**Ube2g1, Ubiquitin-conjugating enzyme E2 G1 in Mus musculus**

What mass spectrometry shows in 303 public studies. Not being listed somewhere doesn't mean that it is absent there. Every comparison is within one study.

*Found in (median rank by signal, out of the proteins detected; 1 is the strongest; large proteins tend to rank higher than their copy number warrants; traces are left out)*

late 1-cell embryo; #220 of 5200 (2 studies, 140 to 290)
late 2-cell embryo; #240 of 5200 (2 studies, 190 to 290)
MII oocytes; #260 of 5200 (3 studies, 140 to 280)
1-cell embryo; #310 of 2000 (2 studies, 310 to 320)
2-cell embryo; #300 of 1800 (2 studies, 290 to 310)
germinal vesicle oocytes; #450 of 3800 (2 studies, 310 to 580)
8-cell embryo; #320 of 1900 (4 studies, 260 to 380)
4-cell embryo; #320 of 1700 (4 studies, 210 to 340)
metaphase II oocytes; #330 of 1600 (1 study)
oocytes; #550 of 2800 (6 studies, 320 to 2200)
morula; #520 of 2400 (4 studies, 410 to 780)
oocytes and preimplantation embryos; #660 of 2600 (1 study)
full-grown oocytes; #790 of 3200 (2 studies, 200 to 1400)
pancreatic cancer cells; #1400 of 7100 (1 study)
renal proximal tubule cells; #750 of 2000 (1 study)
embryonic cerebral cortex; #1500 of 6200 (2 studies, 1400 to 1600)
neocortex; #1400 of 5100 (1 study)
fetal liver HSPCs; #1300 of 3800 (1 study)
pancreas; #1800 of 7000 (3 studies, 1800 to 3800)
blastocyst; #1400 of 4200 (3 studies, 820 to 2300)
ovary; #1900 of 6900 (2 studies, 1700 to 2100)
gastrocnemius muscle; #1400 of 3800 (4 studies, 1000 to 2000)
reticulocytes; #1100 of 2500 (1 study)
Hepa 1-6 cells; #1800 of 6100 (2 studies, 1200 to 2400)
embryo; #1700 of 5400 (2 studies, 250 to 3200)
quadriceps muscle; #1300 of 3100 (3 studies, 440 to 1700)
neural stem cells; #1900 of 6000 (2 studies, 1600 to 2200)
spinal cord stem cell cultures; #2200 of 7700 (1 study)
bEnd.3 cells; #1800 of 5300 (2 studies, 1400 to 2200)
Hoxb8 progenitor cells; #1700 of 4800 (1 study)
hepatocytes; #1900 of 5800 (2 studies, 1400 to 2400)
hematopoietic progenitor cells; #2000 of 6600 (1 study)
brain endothelial cells; #2200 of 7200 (1 study)
muscle; #1600 of 3500 (1 study)
spermatogonia; #2300 of 7300 (1 study)
activated T cells; #1400 of 2300 (1 study)
blood progenitor cells; #2700 of 8300 (1 study)
preCFU-E bone marrow progenitors; #2000 of 4400 (1 study)
primary hepatocytes; #2100 of 4900 (2 studies, 1800 to 2400)
small intestine; #2500 of 6900 (1 study)
soleus muscle; #2100 of 4900 (4 studies, 1800 to 3300)
pluripotent stem cells; #2600 of 7000 (1 study)
rectus femoris muscle; #1600 of 2700 (1 study)
testis; #2900 of 8500 (4 studies, 2000 to 5000)
Ba/F3 cells; #2400 of 5300 (2 studies, 1400 to 3300)
blood plasma; #1600 of 2400 (1 study)
T cells; #2600 of 6100 (3 studies, 2400 to 2600)
mammary tumor cells; #1700 of 2700 (1 study)
AML12 cells; #2500 of 5800 (2 studies, 2400 to 2700)
peritoneal macrophages; #2800 of 6800 (1 study)
intestine; #3000 of 7800 (2 studies, 2300 to 3600)
bone marrow inflammatory monocytes; #2800 of 6700 (1 study)
skeletal muscle; #2100 of 3800 (9 studies, middle half 1900 to 2400)
cultured microglia; #2900 of 7000 (1 study)
pancreatic epithelial cells; #2500 of 5400 (1 study)
natural killer cells; #2300 of 4600 (2 studies, 2300 to 2400)
CD8+ T cells; #2900 of 6900 (6 studies, 1600 to 5300)
preMegE bone marrow progenitors; #2300 of 4200 (1 study)
spermatocytes; #2900 of 7000 (1 study)
mast cells; #2900 of 6600 (1 study)
paw skin; #3000 of 6900 (2 studies, 2800 to 3100)
retinal progenitor cells; #2500 of 4700 (1 study)
CGR8 cells; #2800 of 6000 (1 study)
E0771 cells; #2800 of 6000 (1 study)
lineage-negative bone marrow cells; #2400 of 4000 (1 study)
somites; #3200 of 7500 (1 study)
cultured hippocampal neurons; #2500 of 4400 (1 study)
spleen T cells; #2200 of 3300 (1 study)
round spermatids; #2900 of 6100 (2 studies, 2800 to 3100)
lung adenocarcinoma cells; #2800 of 5500 (1 study)
lymph node T cells; #3200 of 7000 (1 study)
neuroblastoma tumor; #3500 of 8200 (2 studies, 1600 to 5300)
left ventricle; #2700 of 4900 (4 studies, 1700 to 2900)
liver; #3000 of 5900 (43 studies, middle half 2400 to 3600)
gastruloids; #2800 of 5000 (1 study)
ML-1 cells; #3200 of 7000 (1 study)
primary myoblasts; #3000 of 6000 (1 study)
cytotoxic T cells; #3200 of 6600 (5 studies, 2900 to 3600)
Th2 cells; #3300 of 7100 (1 study)
CD4+ T cells; #3100 of 6100 (5 studies, 2600 to 4400)
epididymal white adipose tissue; #2900 of 5500 (4 studies, 2000 to 3800)
heart; #2900 of 5500 (9 studies, middle half 2800 to 3300)
posterior presomitic mesoderm; #3400 of 7400 (1 study)
kidney; #3300 of 6800 (9 studies, middle half 3000 to 3800)
lung fibroblasts; #3400 of 7100 (1 study)
spleen; #3700 of 8300 (5 studies, 3200 to 4700)
muscle-tendon junction; #2400 of 3400 (1 study)
cerebellum; #3300 of 6600 (3 studies, 3100 to 3600)
pancreatic islets; #3400 of 7000 (2 studies, 3000 to 3800)
BV-2 cells; #3200 of 6200 (3 studies, 3000 to 3400)
anterior presomitic mesoderm; #3500 of 7500 (1 study)
head; #3100 of 5800 (1 study)
marginal zone B cells; #2900 of 4900 (1 study)
splenic marginal zone B cells; #2900 of 4900 (1 study)
hepatoma cells; #3800 of 8600 (1 study)
iKras PDAC cells; #2900 of 5100 (1 study)
macrophages; #3100 of 5500 (2 studies, 3000 to 3100)
cardiac outflow tract; #3300 of 6200 (1 study)
embryonic stem cells; #3000 of 5300 (15 studies, middle half 2300 to 3400)
right ventricle; #2900 of 5000 (2 studies, 2700 to 3200)
cortical neurons; #3400 of 6500 (2 studies, 2000 to 4700)
thymus; #3200 of 5700 (2 studies, 2200 to 4100)
Hoxb8-derived neutrophils; #2600 of 3900 (1 study)
diaphragm; #3300 of 6100 (1 study)
mini-oocytes; #3300 of 6000 (1 study)
cerebral cortex; #3600 of 7100 (4 studies, 3400 to 5400)
bone marrow pro/pre-B cells; #2800 of 4200 (1 study)
IMG microglial cells; #3800 of 7700 (2 studies, 3500 to 4100)
lung; #3500 of 6400 (8 studies, middle half 2200 to 3900)
nucleus accumbens; #3200 of 5400 (1 study)
γδT17 cells; #3400 of 6100 (1 study)
skin fibroblasts; #3200 of 5400 (1 study)
embryo head; #3800 of 7400 (1 study)
brain; #3800 of 6900 (9 studies, middle half 3200 to 4400)
heart left ventricle; #3100 of 4600 (2 studies, 2700 to 3400)
cortex; #3400 of 5400 (2 studies, 2900 to 3800)
calvarial osteoblasts; #3200 of 4800 (1 study)
forebrain; #4000 of 7600 (1 study)
NIH-3T3 cells; #3500 of 5800 (4 studies, 2100 to 4100)
glomeruli; #4600 of 9700 (1 study)
hypothalamus; #3900 of 7100 (3 studies, 3200 to 4700)
C2C12 cells; #4000 of 7200 (1 study)
right atrium; #3500 of 5500 (1 study)
striatum; #3700 of 6100 (4 studies, 3200 to 4300)
splenic red pulp macrophages; #3800 of 6400 (1 study)
B16-F10 cells; #4100 of 7400 (1 study)
left atrium; #3500 of 5500 (1 study)
AML cells; #3600 of 5600 (1 study)
LLC cells; #3500 of 5500 (1 study)
pancreatic cancer organoids; #3400 of 5100 (1 study)
MutuDC cells; #3900 of 6400 (1 study)
embryonic fibroblasts; #4000 of 6700 (11 studies, middle half 3600 to 4200)
immortalized bone marrow-derived macrophages; #3400 of 4900 (1 study)
muscle stem cells; #4000 of 6900 (1 study)
Neuro-2a cells; #4200 of 7200 (2 studies, 3200 to 5100)
bone marrow-derived macrophages; #4000 of 6300 (4 studies, 2600 to 4200)
colon; #4700 of 8800 (3 studies, 3800 to 5600)
spleen B cells; #3900 of 5900 (2 studies, 3300 to 4400)
dorsal root ganglion; #4800 of 8800 (2 studies, 4400 to 5100)
retina; #4200 of 6800 (2 studies, 3100 to 5300)
primary neurons; #4900 of 9200 (1 study)
N9 microglia; #4100 of 6300 (1 study)
spinal cord macrophages; #4700 of 8400 (1 study)
hippocampus; #4200 of 6700 (9 studies, middle half 3600 to 4800)
brown adipose tissue; #4300 of 7000 (2 studies, 3400 to 5200)
microglia; #4300 of 7000 (5 studies, 3100 to 5000)
preosteoclasts; #3900 of 5600 (1 study)
NSC-34 cells; #4200 of 6300 (1 study)
gonadal white adipocytes; #4600 of 7600 (1 study)
prefrontal cortex; #4200 of 6300 (2 studies, 4200 to 4300)
cortical astrocytes; #4300 of 6500 (1 study)
sciatic nerve; #4500 of 7200 (2 studies, 4100 to 5000)
large intestine; #4600 of 7300 (1 study)
B cells; #4500 of 7000 (2 studies, 4300 to 4800)
colon epithelial cells; #4600 of 7300 (2 studies, 4600 to 4700)
kidney glomerulus; #5200 of 8800 (1 study)
intestinal epithelial cells; #4900 of 7300 (1 study)
visceral adipose tissue; #5400 of 8700 (1 study)
hippocampal neurons; #5200 of 8000 (1 study)
thalamus; #5500 of 8800 (1 study)
podocytes; #5100 of 7400 (1 study)
subcutaneous adipose tissue; #5600 of 8700 (1 study)

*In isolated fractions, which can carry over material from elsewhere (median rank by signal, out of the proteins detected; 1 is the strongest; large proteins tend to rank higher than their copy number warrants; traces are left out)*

kidney, nuclear extract; #1700 of 7200 (1 study)
bone marrow, cytoplasm; #2000 of 7300 (1 study)

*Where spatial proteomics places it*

cytoplasm; liver

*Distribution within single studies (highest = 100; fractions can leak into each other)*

germinal vesicle oocytes 100, 1-cell embryo 96, metaphase II oocytes 94, 2-cell embryo 92, down to blastocyst 31
MII oocytes 100, late 2-cell embryo 99, 4-cell embryo 91, late 1-cell embryo 87, down to blastocyst 19
skeletal muscle 100, heart 54, gonadal adipose tissue 37, bone marrow 36, down to small intestine 24
paw skin 100, dorsal root ganglion 60, dorsal spinal cord 46, sciatic nerve 36
fractions of neural stem cells: cytosol 100, whole 41, nucleus 5

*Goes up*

primary B cells from mouse lymph nodes | activated vs naive | 2x (n=3)
B cells purified from lymph nodes of adult C57BL/6 mice | anti-IgM (40 h) vs naive | 1.9x (n=3)
B cells purified from lymph nodes of adult C57BL/6 mice | anti-IgM + anti-CD40 (40 h) vs naive | 2x (n=3)
B cells purified from lymph nodes of adult C57BL/6 mice | anti-IgM + anti-CD40 + IL-4 (40 h) vs naive | 1.9x (n=3)
B cells purified from lymph nodes of adult C57BL/6 mice | anti-IgM + IL-4 (40 h) vs naive | 1.6x (n=3)
mouse embryonic stem cells (E14TG2a) differentiated towards epiblast-like cells | 48 h of epiblast-like cell induction vs untreated | 1.7x (n=4)
mouse E14 embryonic stem cells cultured without feeders | hypoxia (2% O2, 48 h) vs normoxia (20% O2) | 1.8x (n=2)
epiblast-like cells differentiated for 48 h from mouse J1 embryonic stem cells vs naive mouse J1 embryonic stem cells cultured in 2i/LIF | epiblast-like cells (48 h differentiation) vs naive embryonic stem cells, both wild type | 2.6x (n=3)
mouse embryonic stem cell-derived gastruloids | 48 h vs 0 h | 1.7x (n=3)
hippocampus of adult mice | type 2 diabetes (DMSO vehicle) vs healthy control | 3x (n=4)
cultured mouse keratinocytes co-cultured with dermal fibroblasts | Foxn1 overexpression vs GFP control, both in normoxia | 1.8x
cultured mouse keratinocytes co-cultured with dermal fibroblasts | Foxn1 overexpression vs GFP control, both in hypoxia | 1.9x
mouse macrophages in culture | Neisseria OMVs (50 µg/mL, 24 h) vs PBS | 1.7x (n=3)
cultured primary mouse mast cells | IL-4 and IL-33 vs untreated | 1.5x (n=4)
mouse NIH-3T3 fibroblasts | valinomycin vs vehicle | quantified only in Valinomycin (n=3)
oocytes isolated from mouse ovaries | postnatal day 5 vs day 2 | 2.4x (n=6)
oocytes isolated from mouse ovaries | postnatal day 15 vs day 10 | 2x (n=6)
sperm from the cauda epididymis of 8-week-old male mice | Tmem232 knockout vs wild type | 3.1x (n=3)
sorted male germ cells from mouse testis | zygotene vs leptotene spermatocytes | 1.7x (n=3)

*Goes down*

blastocysts from C57BL/6J female x PWK/PhJ male mice, cultured in vitro from 8-cell embryos vs full-grown oocytes of C57BL/6J female mice | blastocyst vs full-grown oocyte | 17x (n=2)
tibial bone marrow of adult male C57BL/6JCrl mice | adenine-induced chronic kidney disease vs control diet, both vehicle-treated | 1.5x (n=5)
brain of C57BL/6J mice | 4 weeks vs 1 week of age | 1.7x (n=9)
primary CD4+ T cells from mice transduced with an empty vector | CD3/CD28 activation for 48 h vs non-stimulated, empty vector | 1.7x (n=4)
cultured mouse cells with wild-type ZNG1 | Beng50 vs untreated, wild-type cells | 1.9x (n=4)
mouse cytotoxic T lymphocytes (CD8+ effector T cells) expanded in culture | anti-CD3 restimulation (4.5 h) vs IL-2 maintained unstimulated, both untreated | 2.1x (n=4)
mouse embryonic fibroblasts and early iPSC colonies during reprogramming with Yamanaka factors | CYLD-deficient vs wild-type, day 3 of reprogramming | 3x (n=3)
mouse E14Tg2a embryonic stem cells | 2iL to serum/LIF for 1 day vs 2iL | 2.4x (n=3)
46C mouse embryonic stem cells | 2i + LIF medium vs serum + LIF medium | 1.8x (n=2)
mouse EPP2 pancreatic cancer cells with doxycycline-induced Cas9 | Elp3 knockout vs control, both DMSO | 1.5x (n=5)
mouse embryonic stem cell-derived gastruloids | 96 h vs 0 h | 1.6x (n=3)
heart tissue of mice | heterozygous Chchd10 mutant knock-in vs wild type | 1.5x (n=4)
neutrophils differentiated from mouse Hoxb8 cells for 4 days vs mouse Hoxb8 cell-derived progenitors, before differentiation | day 4 neutrophils vs day 0 progenitors, control cells | 1.7x (n=3)
kidney of adult male C57Bl6 mice | 30% caloric restriction vs ad libitum feeding, both with vehicle | quantified only in ad libitum (n=5)
oocyte-like cells (mini-oocytes) induced in culture from mouse embryonic stem cells vs fully grown oocytes collected from ovaries of mice | 4F mini-oocytes (day 21) vs in vivo fully grown oocytes | 5.1x (n=3)
oocyte-like cells (mini-oocytes) induced in culture from mouse embryonic stem cells vs fully grown oocytes collected from ovaries of mice | 8F mini-oocytes (day 21) vs in vivo fully grown oocytes | 5.3x (n=3)
mouse oocytes and pre-implantation embryos, zona pellucida removed | morula vs 8-cell embryo | 1.9x (n=2)
primary hepatocytes isolated from liver of adult male C57BL/6NTac mice and 2D-cultured vs liver of adult male C57BL/6NTac mice | 24 h 2D culture of primary hepatocytes vs whole liver | 1.9x (n=8)
sorted blood reticulocytes of mice | Ube2h conditional knockout (Vav1-Cre) vs wild type | 1.3x (n=3)
sorted male germ cells from mouse testis | early diplotene vs late pachytene spermatocytes | 2x (n=3)

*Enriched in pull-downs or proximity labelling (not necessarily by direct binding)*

acyl-biotin exchange pull-downs from immortalized mouse bone marrow-derived macrophages | hydroxylamine-treated vs no-hydroxylamine control, untreated cells | 3.9x (n=3)
acyl-biotin exchange pull-downs from immortalized mouse bone marrow-derived macrophages | hydroxylamine-treated vs no-hydroxylamine control, LPS-stimulated cells | 5.3x (n=3)

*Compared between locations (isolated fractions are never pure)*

FACS-sorted cells from mouse embryonic stem cell-derived gastruloids | RFP-positive vs reporter-negative cells | 1.9x lower (n=3)
Mus musculus nuclear extract | kidney vs liver, ZT4 | 2.6x higher (n=3)
Mus musculus nuclear extract | kidney vs liver, ZT7 | 1.8x higher (n=3)
Mus musculus | liver vs brain | 1.6x higher (n=2)
mouse neural stem cells | nucleus vs whole cell input | 7x lower (n=4)
mouse neural stem cells | nucleus vs cytosol | 18x lower (n=4)
Mus musculus | pDC vs cDC1 | 1.7x higher (n=4)